== Eukaryotic translation initiation factor 5B (LDBPK_332880) in Leishmania donovani ==

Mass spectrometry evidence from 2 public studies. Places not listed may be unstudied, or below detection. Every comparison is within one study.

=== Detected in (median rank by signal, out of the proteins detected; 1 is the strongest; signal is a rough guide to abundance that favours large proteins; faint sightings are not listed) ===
* axenic amastigotes  #240 of 2500 (1 study)
* cultured cells  #550 of 5800 (2 studies, 360 to 730)

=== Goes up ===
* 48 h putrescine starvation vs putrescine-supplemented 0 h — Leishmania donovani ornithine decarboxylase deletion (del-odc) promastigotes — 1.6-fold (n=3)
* 48 h spermidine starvation vs spermidine-supplemented 0 h — Leishmania donovani spermidine synthase deletion (del-spdsyn) promastigotes — 1.4-fold (n=3)